**phb2a, Prohibitin in Danio rerio**

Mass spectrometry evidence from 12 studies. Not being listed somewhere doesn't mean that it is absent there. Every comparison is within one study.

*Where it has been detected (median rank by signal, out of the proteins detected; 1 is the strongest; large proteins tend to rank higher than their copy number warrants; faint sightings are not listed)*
  ventricle — no. 170 of 5000 (1 study)
  atrium — no. 250 of 5300 (1 study)
  embryo — no. 270 of 3800 (1 study)
  heart atrium — no. 200 of 830 (1 study)
  heart — no. 280 of 1200 (1 study)
  PAC2 cells — no. 720 of 6400 (1 study)
  endothelial cells — no. 450 of 2000 (1 study)
  larval trunk — no. 840 of 5700 (1 study)
  heart ventricle — no. 260 of 440 (1 study)
  gut — no. 290 of 480 (1 study)
  eye — no. 860 of 2700 (1 study)
  sperm — no. 1200 of 4700 (1 study)

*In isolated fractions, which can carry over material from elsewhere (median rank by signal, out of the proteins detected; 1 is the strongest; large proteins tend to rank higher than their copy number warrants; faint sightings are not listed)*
  retina photoreceptors, outer segments — no. 220 of 1000 (1 study)
  skeletal muscle, mitochondria — no. 310 of 1100 (1 study)